**Proteome of 4–6 cell bovine (Bos taurus) embryos [1-411 of 1645]**

Pools of four top-grade cattle embryos at the 4–6 cell stage were analysed whole, with the zona pellucida still in place. The study compared embryos that developed inside donor cows with embryos made by in vitro maturation, fertilization and culture, but these pools are not labelled with their origin. At this stage the embryo's own genome is not yet fully active, so most of its proteins were stockpiled by the oocyte.

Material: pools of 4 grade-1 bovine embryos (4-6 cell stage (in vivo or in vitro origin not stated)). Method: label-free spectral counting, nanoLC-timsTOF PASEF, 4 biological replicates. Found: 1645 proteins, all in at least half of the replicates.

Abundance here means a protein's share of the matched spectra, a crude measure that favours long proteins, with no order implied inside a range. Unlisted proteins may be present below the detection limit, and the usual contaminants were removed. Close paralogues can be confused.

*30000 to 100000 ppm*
gene	protein
MVP	Major vault protein

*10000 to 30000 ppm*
symbol	description
DYNC1H1	Dynein cytoplasmic 1 heavy chain 1
HSPA5	Endoplasmic reticulum chaperone BiP
OPA1	Dynamin-like 120 kDa protein, form S1
ZP4	Zona pellucida sperm-binding protein 4

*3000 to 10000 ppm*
symbol	description
ACCSL	Aminotran_1_2 domain-containing protein
ACO2	Aconitate hydratase, mitochondrial
ACTB	Actin, cytoplasmic 1
AKR1B1	Aldo-keto reductase family 1 member B1
ATP5F1A	ATP synthase subunit alpha
ATP5F1B	ATP synthase F(1) complex catalytic subunit beta, mitochondrial
C3	Complement C3
CKAP5	Cytoskeleton associated protein 5
CLTC	Clathrin heavy chain 1
CLU	Clusterin
DLST	Dihydrolipoyllysine-residue succinyltransferase component of 2-oxoglutarate dehydrogenase complex, mitochondrial
EPB41L2	Erythrocyte membrane protein band 4.1 like 2
ESYT1	Extended synaptotagmin 1
EZR	Ezrin
FH	Fumarate hydratase, mitochondrial
GSTM3	Glutathione S-transferase
HADHA	Enoyl-CoA hydratase
HSP90AA1	Heat shock protein HSP 90-alpha
HSP90B1	Endoplasmin
HSPA1B	Heat shock 70 kDa protein 1B
HSPA8	Heat shock cognate 71 kDa protein
HSPA9	Stress-70 protein, mitochondrial
HSPD1	60 kDa chaperonin
HYOU1	Hypoxia up-regulated 1
IGF2BP3	Insulin like growth factor 2 mRNA binding protein 3
IMMT	MICOS complex subunit MIC60
LIG1	DNA ligase
LOC100301263	NACHT domain-containing protein
MDH2	Malate dehydrogenase, mitochondrial
MFGE8	Lactadherin
MTHFD1	C-1-tetrahydrofolate synthase, cytoplasmic
MYH10	Myosin-10
NLRP13	NLR family pyrin domain containing 13
NLRP5	NACHT, LRR and PYD domains-containing protein 5
NLRP8	NLR family pyrin domain containing 8
OGDH	2-oxoglutarate dehydrogenase complex component E1
P4HB	Protein disulfide-isomerase
PADI6	Protein-arginine deiminase
PDIA3	Protein disulfide-isomerase A3
PDIA4	Protein disulfide-isomerase A4
SLC25A24	Mitochondrial adenyl nucleotide antiporter SLC25A24
SPTAN1	Spectrin alpha, non-erythrocytic 1
TLE6	TLE family member 6, subcortical maternal complex member
VCP	Transitional endoplasmic reticulum ATPase
ZP2	Zona pellucida sperm-binding protein 2
ZP3	Zona pellucida sperm-binding protein 3

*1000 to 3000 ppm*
gene	protein name
ABCB1	Uncharacterized protein
ACAA1	Acetyl-CoA acyltransferase 1
ACAA2	3-ketoacyl-CoA thiolase, mitochondrial
ACAT1	Acetyl-CoA acetyltransferase, mitochondrial
ACTN4	Alpha-actinin-4
AFG3L2	Mitochondrial inner membrane m-AAA protease component AFG3L2
AIFM1	Apoptosis inducing factor mitochondria associated 1
AK2	Adenylate kinase 2, mitochondrial
AK3	GTP:AMP phosphotransferase AK3, mitochondrial
AKR1A1	Aldo-keto reductase family 1 member A1
ALDH2	Aldehyde dehydrogenase, mitochondrial
ALDH7A1	Alpha-aminoadipic semialdehyde dehydrogenase
ANXA11	Annexin A11
ANXA5	Annexin
ANXA6	Annexin A6
AP2A2	AP-2 complex subunit alpha-2
APMAP	Adipocyte plasma membrane-associated protein
ASTL	Metalloendopeptidase
ATP1A1	Sodium/potassium-transporting ATPase subunit alpha-1
BASP1	Brain acid soluble protein 1
BCAP31	B-cell receptor-associated protein
C1QBP	Complement component 1 Q subcomponent-binding protein, mitochondrial
CALR	Calreticulin
CALU	Calumenin
CAND1	Cullin-associated NEDD8-dissociated protein 1
CANX	Calnexin
CAPZA1	F-actin-capping protein subunit alpha-1
CARS2	Cysteine--tRNA ligase, mitochondrial
CCT2	T-complex protein 1 subunit beta
CCT3	T-complex protein 1 subunit gamma
CCT8	T-complex protein 1 subunit theta
CDK5	Cyclin-dependent kinase 5
CISD1	CDGSH iron-sulfur domain-containing protein 1
CKMT1	Creatine kinase U-type, mitochondrial
CLGN	Calmegin
COPA	Coatomer subunit alpha
COPG1	Coatomer subunit gamma-1
CTNNA1	Catenin alpha-1
CTNND1	Catenin delta 1
CUL3	Cullin 3
DCTN1	Dynactin subunit 1
DCTN2	Dynactin subunit 2
DDX3X	RNA helicase
DDX6	RNA helicase
DLAT	Dihydrolipoyllysine-residue acetyltransferase component of pyruvate dehydrogenase complex
DLD	Dihydrolipoyl dehydrogenase, mitochondrial
DNAJC13	DnaJ heat shock protein family (Hsp40) member C13
DYNC1LI1	Dynein light intermediate chain
DYNLL1	Dynein light chain 1, cytoplasmic
ECHS1	Enoyl-CoA hydratase, mitochondrial
EEA1	Early endosome antigen 1
EEF1A1	Elongation factor 1-alpha 1
EEF1D	Elongation factor 1-delta
EEF1G	Elongation factor 1-gamma
EIF4G1	Eukaryotic translation initiation factor 4 gamma 1
ENSEMBL:ENSBTAP00000024462	(Bos taurus) 47 kDa protein
EPRS1	Glutamyl-tRNA synthetase
ERP29	Endoplasmic reticulum resident protein 29
ETFA	Electron transfer flavoprotein subunit alpha
ETFB	Electron transfer flavoprotein subunit beta
ETFDH	Electron transfer flavoprotein-ubiquinone oxidoreductase, mitochondrial
FMNL2	Formin-like protein 2
GANAB	Glucosidase II alpha subunit
GAPDH	Glyceraldehyde-3-phosphate dehydrogenase
GCAT	2-amino-3-ketobutyrate coenzyme A ligase, mitochondrial
GOT2	Aspartate aminotransferase, mitochondrial
HADHB	Trifunctional enzyme subunit beta, mitochondrial
HIBADH	3-hydroxyisobutyrate dehydrogenase, mitochondrial
HMOX2	Heme oxygenase (biliverdin-producing)
HSD17B1	Estradiol 17-beta-dehydrogenase
HSP90AB1	Heat shock protein HSP 90-beta
HSPA2	Heat shock 70kDa protein 1A
HSPA4	Heat shock 70 kDa protein 4
HSPA4L	Heat shock protein family A (Hsp70) member 4 like
HSPB1	Heat shock protein beta-1
HSPH1	Heat shock protein 105 kDa
IARS2	Isoleucyl-tRNA synthetase
IDH3A	Isocitrate dehydrogenase
INPP1	Inositol polyphosphate 1-phosphatase
IQGAP1	IQ motif containing GTPase activating protein 1
IQGAP2	IQ motif containing GTPase activating protein 2
ITGA6	Integrin subunit alpha 6
ITGB1	Integrin beta-1
ITGB4	Integrin beta
KHDC3L	KH domain containing 3 like, subcortical maternal complex member
KIF23	Kinesin family member 23
KPNA7	Importin subunit alpha-8
KPNB1	Karyopherin subunit beta 1
KTN1	Kinectin 1
LDHA	L-lactate dehydrogenase A chain
LOC515570	SpaA domain-containing protein
LONP1	Lon protease homolog, mitochondrial
MAP1B	Microtubule associated protein 1B
MAP4	Microtubule-associated protein 4
MSN	Moesin
MYH9	Myosin heavy chain 9
MYL12B/MYL9	Myosin regulatory light chain 12B
MYO1B	MYO1B protein
MYO5B	Myosin VB
NADK2	NAD kinase 2, mitochondrial
NASP	Nuclear autoantigenic sperm protein
NLRP14	NLR family pyrin domain containing 14
NLRP9	NACHT, LRR and PYD domains-containing protein 9
NPM2	Nucleophosmin/nucleoplasmin 2
NSF	Vesicle-fusing ATPase
OGDHL	Oxoglutarate dehydrogenase L
OOEP	Oocyte-expressed protein homolog
P4HA1	Prolyl 4-hydroxylase subunit alpha-1
PALM3	Paralemmin 3
PARK7	Parkinson disease protein 7 homolog
PDHB	Pyruvate dehydrogenase E1 component subunit beta, mitochondrial
PDIA6	Protein disulfide isomerase family A member 6
PEBP1	Phosphatidylethanolamine-binding protein 1
PHB1	Prohibitin 1
PHB2	Prohibitin-2
PIWIL3	PIWIL3
PKM	Pyruvate kinase
PLIN2	Perilipin-2
POR	NADPH--cytochrome P450 reductase
PRDX1	Peroxiredoxin-1
PRDX2	Peroxiredoxin-2
PRDX3	Thioredoxin-dependent peroxide reductase, mitochondrial
PRDX4	Peroxiredoxin-4
PRDX5	Peroxiredoxin-5, mitochondrial
PTGFRN	Prostaglandin F2 receptor inhibitor
RAB11B	Ras-related protein Rab-11B
RAB1A	RAB1A, member RAS oncogene family
RAB1B	Ras-related protein Rab-1B
RAB2A	RAB2A, member RAS oncogene family
RAB5B	RAB5B, member RAS oncogene family
RAB7A	Ras-related protein Rab-7a
RMDN3	Regulator of microtubule dynamics protein 3
RPN1	Dolichyl-diphosphooligosaccharide--protein glycosyltransferase subunit 1
SAMM50	Sorting and assembly machinery component 50 homolog
SCARB2	Scavenger receptor class B member 2
SEC22B	SEC22 homolog B, vesicle trafficking protein
SERPINA3-2/SERPINA3-1	Serpin A3-2
SERPINA3-7	Serpin A3-7
SERPINE2	Serine protease inhibitor clade E member 2
SHOC2	Leucine-rich repeat protein SHOC-2
SLC25A15	Solute carrier family 25 (Mitochondrial carrier
SLC25A6	ADP/ATP translocase 3
SLC3A2	SLC3A2 protein
SPTBN1	Spectrin beta chain
STIP1	Stress-induced-phosphoprotein 1
STOML2	Stomatin (EPB72)-like 2
STUB1	STIP1 homology and U-box containing protein 1
SUGT1	Protein SGT1 homolog
TACC3	TACC3 protein
TCP1	CCT-alpha
TIMM44	Mitochondrial import inner membrane translocase subunit TIM44
TLL2	Metalloendopeptidase
TLN2	Talin 2
TMED2	GOLD domain-containing protein
TMEM43	Transmembrane protein 43
TOMM70	Translocase of outer mitochondrial membrane 70
TPD52L2	TPD52 like 2
TRAP1	Heat shock protein 75 kDa, mitochondrial
TUBA1C	Tubulin alpha-1C chain
TUBB4B	Tubulin beta-4B chain
TUBB5	Tubulin beta-5 chain
TUFM	Elongation factor Tu, mitochondrial
UBB/UBC/RPS27A/…	Polyubiquitin-B
UCHL1	Ubiquitin carboxyl-terminal hydrolase isozyme L1
UGGT2	UDP-glucose glycoprotein glucosyltransferase 2
UHRF1	E3 ubiquitin-protein ligase UHRF1
UHRF2	RING-type E3 ubiquitin transferase
UQCRC1	Cytochrome b-c1 complex subunit 1, mitochondrial
UQCRC2	Cytochrome b-c1 complex subunit 2, mitochondrial
VAPB	Vesicle-associated membrane protein-associated protein B
VDAC1	Non-selective voltage-gated ion channel VDAC1
VDAC3	Non-selective voltage-gated ion channel VDAC3
YBX2	Y-box binding protein 2
YWHAE	14-3-3 protein epsilon
YWHAZ	14-3-3 protein zeta/delta

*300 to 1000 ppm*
gene	name
A0A3Q1LR94	Nucleoplasmin domain-containing protein
ABHD10	Palmitoyl-protein thioesterase ABHD10, mitochondrial
ABHD11	sn-1-specific diacylglycerol lipase ABHD11
ACAD9	Acyl-CoA dehydrogenase family member 9
ACADSB	Short/branched chain specific acyl-CoA dehydrogenase, mitochondrial
ACADVL	Very long-chain specific acyl-CoA dehydrogenase, mitochondrial
ACOT9	Acyl-coenzyme A thioesterase 9, mitochondrial
ACSL3	Acyl-CoA synthetase long chain family member 3
ACSL5	Acyl-CoA synthetase long-chain family member 5
ACTG1	Actin, cytoplasmic 2
AHCY	Adenosylhomocysteinase
AK4	Adenylate kinase 4, mitochondrial
AKAP1	A-kinase anchoring protein 1
ALDH1A1	Aldehyde dehydrogenase 1A1
ALDH6A1	Methylmalonate-semialdehyde/malonate-semialdehyde dehydrogenase [acylating], mitochondrial
ALDOC	Fructose-bisphosphate aldolase
AP2B1	AP-2 complex subunit beta
APEH	Acylamino-acid-releasing enzyme
ARCN1	Coatomer subunit delta
ARMC10	Armadillo repeat containing 10
ATP2C1	Calcium-transporting ATPase type 2C member 1
ATP5F1C	ATP synthase F(1) complex subunit gamma, mitochondrial
ATP5PD	ATP synthase peripheral stalk subunit d, mitochondrial
ATP5PO	ATP synthase peripheral stalk subunit OSCP, mitochondrial
ATP6V0A1	V-type proton ATPase 116 kDa subunit a 1
AURKA	Aurora kinase A
BPGM	Bisphosphoglycerate mutase
CALM	Calmodulin
CCNI2	Cyclin I family member 2
CCT4	T-complex protein 1 subunit delta
CCT5	Chaperonin containing TCP1 subunit 5
CCT6A	T-complex protein 1 subunit zeta
CCT7	T-complex protein 1 subunit eta
CHCHD3	MICOS complex subunit MIC19
CLIC4	Chloride intracellular channel protein 4
CNP	2',3'-cyclic-nucleotide 3'-phosphodiesterase
COCH	Cochlin
COPB1	Coatomer subunit beta
CP	Ceruloplasmin
CPT2	Carnitine O-palmitoyltransferase 2, mitochondrial
CRAT	Carnitine O-acetyltransferase
CROT	Peroxisomal carnitine O-octanoyltransferase
CS	Citrate synthase, mitochondrial
CTNNB1	Catenin beta-1
CYB5A	Cytochrome b5
CYB5R3	NADH-cytochrome b5 reductase 3
DHODH	Dihydroorotate dehydrogenase (quinone), mitochondrial
DNAJA1	DnaJ homolog subfamily A member 1
DNAJA3	Uncharacterized protein
DSTN	Destrin
DYNC1I2	Cytoplasmic dynein 1 intermediate chain 2
E1BCL3	Nucleophosmin
EEF1B	Elongation factor 1-beta
EIF5B	Eukaryotic translation initiation factor 5B
ENO1	Alpha-enolase
EPS15L1	Epidermal growth factor receptor pathway substrate 15 like 1
ERLIN2	Erlin-2
ERP44	Endoplasmic reticulum resident protein 44
ESD	S-formylglutathione hydrolase
FABP3	Fatty acid-binding protein, heart
FDPS	Farnesyl pyrophosphate synthase
FMR1	Synaptic functional regulator FMR1
FSD1	Fibronectin type III and SPRY domain-containing protein 1
G3MXK7	Ferritin
G3N0Q3	CULLIN_2 domain-containing protein
GHDC	GH3 domain containing
GOLGA3	Golgin A3
GOLGB1	Golgin B1
GPI	Glucose-6-phosphate isomerase
GRPEL1	GrpE protein homolog 1, mitochondrial
GSR	Glutathione reductase
H2BC5	Histone H2B
HADH	Hydroxyacyl-CoA dehydrogenase
HINT2	Adenosine 5'-monophosphoramidase HINT2
HSD17B10	3-hydroxyacyl-CoA dehydrogenase type-2
HSPE1	10 kDa heat shock protein, mitochondrial
IARS1	Isoleucyl-tRNA synthetase
ITGAV	Integrin alpha-V
ITPR1	Inositol 1,4,5-trisphosphate receptor type 1
KIF5B	Kinesin-like protein
LAMP1	Lysosome-associated membrane glycoprotein 1
LAMP2	Lysosomal associated membrane protein 2
LAMTOR5	Ragulator complex protein LAMTOR5
LGALS1	Galectin-1
LMAN2	LMAN2 protein
LOC112445649	Histone H4
LSM14B	Uncharacterized protein
ME1	Malic enzyme
ME2	Malic enzyme
MESD	LRP chaperone MESD
MICOS13	MICOS complex subunit MIC13
MLEC	MLEC protein
MTMR3	Phosphatidylinositol-3-phosphate phosphatase
MYL6	Myosin light polypeptide 6
MYO1C	Unconventional myosin-Ic
MYO6	Unconventional myosin-VI
NAP1L4	Nucleosome assembly protein 1-like 4
NAPA	Alpha-soluble NSF attachment protein
NCL	Nucleolin
NCLN	Nicalin
NDC1	Nucleoporin NDC1
NDUFAB1	Acyl carrier protein, mitochondrial
NDUFAF4	NADH dehydrogenase [ubiquinone] 1 alpha subcomplex assembly factor 4
NDUFS1	NADH-ubiquinone oxidoreductase 75 kDa subunit, mitochondrial
NIPSNAP2	Glioblastoma amplified sequence
NLRP2	Uncharacterized protein
NME2	Nucleoside diphosphate kinase B
NNT	NAD(P) transhydrogenase, mitochondrial
NT5E	5'-nucleotidase
NUCB2	Nucleobindin 2
ORM1	Alpha-1-acid glycoprotein
OVGP1	Oviduct-specific glycoprotein
p97bcnt2	Bucentaur-2
PACSIN2	Protein kinase C and casein kinase substrate in neurons 2
PARP1	Poly [ADP-ribose] polymerase
PDCD6IP	Programmed cell death 6 interacting protein
PDHA1	Pyruvate dehydrogenase E1 component subunit alpha, somatic form, mitochondrial
PDHX	Pyruvate dehydrogenase protein X component
PDIA5	Protein disulfide-isomerase A5
PDK3	Protein-serine/threonine kinase
PFN1	Profilin-1
PGK1	Phosphoglycerate kinase 1
PLAA	PLAA protein
PPIA	Peptidyl-prolyl cis-trans isomerase A
PPIB	Peptidyl-prolyl cis-trans isomerase B
PRDX6	Peroxiredoxin-6
PRKCSH	Glucosidase 2 subunit beta
PRXL2A	Peroxiredoxin-like 2A
PSMC2	26S proteasome regulatory subunit 7
PSMC3	Proteasome 26S subunit, ATPase 3
PSMC5	26S proteasome regulatory subunit 8
PSMC6	26S proteasome regulatory subunit 10B
PSMD11	26S proteasome non-ATPase regulatory subunit 11
PSMD2	26S proteasome non-ATPase regulatory subunit 2
Q1RMN8	Ig-like domain-containing protein
RAB21	Ras-related protein Rab-21
RAB3D	Ras-related protein Rab-3
RAB6A	Uncharacterized protein
RAB6B	Ras-related protein Rab-6B
RAB9A	RAB9A, member RAS oncogene family
RALB	Small monomeric GTPase
RAP1B	Ras-related protein Rap-1b
RARS1	Arginine--tRNA ligase, cytoplasmic
RCN2	Reticulocalbin 2
RPL17	Large ribosomal subunit protein uL22
RPLP0	60S acidic ribosomal protein P0
RPLP2	Large ribosomal subunit protein P2
RPN2	Dolichyl-diphosphooligosaccharide--protein glycosyltransferase subunit 2
RTCB	RNA-splicing ligase RtcB homolog
RUVBL2	RuvB-like 2
SACM1L	Phosphatidylinositol-3-phosphatase SAC1
SCFD1	Sec1 family domain containing 1
SELENBP1	Methanethiol oxidase
SHMT2	Serine hydroxymethyltransferase, mitochondrial
SIL1	Nucleotide exchange factor SIL1
SKP1	S-phase kinase-associated protein 1
SLC25A13	Solute carrier family 25 member 13
SMC3	Structural maintenance of chromosomes protein 3
SOD1	Superoxide dismutase [Cu-Zn]
SOD2	Superoxide dismutase [Mn], mitochondrial
SQOR	Pyr_redox_2 domain-containing protein
SSBP1	Single-stranded DNA-binding protein, mitochondrial
STX12	STX12 protein
SUCLG2	Succinate--CoA ligase [GDP-forming] subunit beta, mitochondrial
SVIL	Supervillin
TAX1BP1	Tax1-binding protein 1 homolog
TDRKH	Tudor and KH domain containing
THOP1	Thimet oligopeptidase
TIMM13	Mitochondrial import inner membrane translocase subunit
TMED10	Transmembrane emp24 domain-containing protein 10
TMX1	Thioredoxin-related transmembrane protein 1
TMX2	Thioredoxin-related transmembrane protein 2
TRIM28	Tripartite motif containing 28
TSFM	Elongation factor Ts, mitochondrial
UBA1	Ubiquitin-like modifier-activating enzyme 1
UGP2	UTP--glucose-1-phosphate uridylyltransferase
USO1	General vesicular transport factor p115
USP9X	Ubiquitinyl hydrolase 1
VAMP3	Vesicle-associated membrane protein 3
VAPA	Vesicle-associated membrane protein-associated protein A
VAT1	Vesicle amine transport 1
VDAC2	Non-selective voltage-gated ion channel VDAC2
VPS35	Vacuolar protein sorting-associated protein 35
WTAP	Female-lethal(2)D homolog
YWHAB	14-3-3 protein beta/alpha

Members of the subcortical maternal complex (NLRP5, TLE6, PADI6), oocyte-made proteins needed for early cleavage, rank high, as do other oocyte NLRP proteins (NLRP8, NLRP13). The zona pellucida glycoproteins ZP2, ZP3 and ZP4 are prominent because the embryos were analysed inside their zona. Complement C3, clusterin and lactadherin may partly come from reproductive-tract fluid rather than from the embryo itself.